Title: Schizosaccharomyces pombe SPAC688.07c Uncharacterized protein C688.07c

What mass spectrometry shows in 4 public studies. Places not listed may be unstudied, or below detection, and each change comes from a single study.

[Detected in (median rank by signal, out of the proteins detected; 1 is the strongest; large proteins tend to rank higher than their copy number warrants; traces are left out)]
cultured cells [no. 1900 of 3000 (2 studies, 1500 to 2300)]

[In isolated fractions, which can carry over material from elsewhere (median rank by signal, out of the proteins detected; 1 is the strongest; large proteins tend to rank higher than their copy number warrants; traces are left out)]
cultured cells, culture medium [no. 550 of 2800 (1 study)]

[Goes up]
phosphate-free medium for 8 h vs before starvation, in Schizosaccharomyces pombe whole-cell lysates: 1.5-fold
phosphate-free medium for 12 h vs before starvation, in Schizosaccharomyces pombe whole-cell lysates: 1.6-fold
phosphate-free medium for 24 h vs before starvation, in Schizosaccharomyces pombe whole-cell lysates: 1.7-fold